**HSPB7 (Heat shock protein family B (small) member 7) in Bos taurus [A0A3Q1LP42]**

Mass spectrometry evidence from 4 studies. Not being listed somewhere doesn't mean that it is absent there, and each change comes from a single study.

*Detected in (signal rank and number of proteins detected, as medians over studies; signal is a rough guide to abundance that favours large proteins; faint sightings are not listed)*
* skeletal muscle  #180 of 590 (2 studies, 140 to 220)
* longissimus thoracis muscle  #230 of 600 (1 study)
* granulosa cells  #1000 of 4100 (1 study)